LOC100814676 (Peptidase M20 dimerisation domain-containing protein) in Glycine max

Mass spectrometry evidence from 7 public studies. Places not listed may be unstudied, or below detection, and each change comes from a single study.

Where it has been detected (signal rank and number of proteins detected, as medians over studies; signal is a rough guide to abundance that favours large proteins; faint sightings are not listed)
  root  #600 of 5500 (1 study)
  alternative protein food  #870 of 4300 (1 study)
  seed  #800 of 3500 (1 study)
  miso (microbial community with Glycine max)  #640 of 1200 (1 study)
  leaf  #1400 of 4500 (2 studies, 990 to 1800)
  tofu  #780 of 1300 (1 study)
  radicle  #1200 of 3100 (1 study)